Title: Soluble lytic transglycosylase B (sltB1) in Pseudomonas aeruginosa [Q9HX24]

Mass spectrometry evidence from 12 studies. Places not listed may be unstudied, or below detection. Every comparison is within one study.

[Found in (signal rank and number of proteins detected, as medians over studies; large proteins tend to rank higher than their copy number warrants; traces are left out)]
cultured cells (Pseudomonas aeruginosa with Pseudomonas phage WCHPA-P1) [no. 830 of 3400 (1 study)]
cultured cells [no. 1300 of 3300 (9 studies, middle half 1200 to 1300)]
cultured cells (Pseudomonas aeruginosa with Pseudomonas phage phiKZ) [no. 1300 of 3000 (2 studies, 1200 to 1400)]
intracellular in epithelial cells (Pseudomonas aeruginosa with Homo sapiens) [no. 2700 of 4200 (1 study)]

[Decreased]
Pseudomonas aeruginosa clinical isolate LESB58 grown in cation-adjusted Mueller-Hinton broth | aztreonam (4 h) vs untreated 4 h control | 1.9-fold (n=4)
Pseudomonas aeruginosa clinical isolate LESB58 grown in cation-adjusted Mueller-Hinton broth | piperacillin (4 h) vs untreated 4 h control | 2.4-fold (n=4)

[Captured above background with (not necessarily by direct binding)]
pull-downs from Pseudomonas aeruginosa PAO1 lysate with immobilized DXPS-ABP 1 adducts | DXPS-ABP 1 adduct pull-down vs biotin control | 2.1-fold (n=3, technical repeats)